Photosynthetic apparatus regulatory protein RegA (regA), Pseudomonas putida

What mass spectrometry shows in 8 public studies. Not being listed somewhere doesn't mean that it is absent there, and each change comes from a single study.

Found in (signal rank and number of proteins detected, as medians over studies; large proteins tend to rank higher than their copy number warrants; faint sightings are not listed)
cultured cells; rank 650 of 2100 (8 studies, middle half 580 to 680)

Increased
L-malate added to D-alanine vs D-alanine alone — engineered Pseudomonas putida KT2440 strain grown in M9 minimal medium — 1.6-fold (n=3)
CRISPRi PP_0368+PP_0528+PP_0812 vs control strain — Pseudomonas putida KT2440 CRISPRi strains engineered for isoprenol production — 2.1-fold (n=3)
CRISPRi PP_0368+PP_0751+PP_0812+PP_0815 vs control strain — Pseudomonas putida KT2440 CRISPRi strains engineered for isoprenol production — 1.8-fold (n=3)
CRISPRi PP_0368+PP_0751+PP_0812 vs control strain — Pseudomonas putida KT2440 CRISPRi strains engineered for isoprenol production — 1.6-fold (n=3)
CRISPRi PP_0368+PP_0751+PP_0813 vs control strain — Pseudomonas putida KT2440 CRISPRi strains engineered for isoprenol production — 1.5-fold (n=3); this study has 11 more such comparisons

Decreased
p-coumarate added to D-alanine and L-malate vs D-alanine and L-malate alone — engineered Pseudomonas putida KT2440 strain grown in M9 minimal medium — 1.8-fold (n=3)
isoprenol vs no isoprenol — Pseudomonas putida KT2440 strain HGL0496 cultured in M9 glucose medium — 2.4-fold (n=3)
isoprenol vs no isoprenol — Pseudomonas putida KT2440 strain HGL0500 cultured in M9 glucose medium — 2.3-fold (n=3)
isoprenol vs no isoprenol — Pseudomonas putida KT2440 strain HGL0638 cultured in M9 glucose medium — 3.1-fold (n=3)
isoprenol vs no isoprenol — Pseudomonas putida KT2440 strain HGL0640 cultured in M9 glucose medium — 3.3-fold (n=3)